== Homo sapiens seTCTP (Translationally-controlled tumor protein) [A0A0P1J1R0] ==

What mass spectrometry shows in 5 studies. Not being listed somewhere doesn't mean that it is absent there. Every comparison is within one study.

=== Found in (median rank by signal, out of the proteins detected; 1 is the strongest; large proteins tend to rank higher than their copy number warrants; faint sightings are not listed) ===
  T2 cells; no. 380 of 4700 (1 study)
  coronary artery smooth muscle cells; no. 570 of 3700 (2 studies, 270 to 860)
  craniopharyngioma; no. 1100 of 5300 (1 study)

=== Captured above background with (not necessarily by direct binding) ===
  TLR7 probe vs IgG control [streptavidin pull-downs of cell-surface proximity-labelled human MEL562 melanoma cells]: 6.3× (n=3)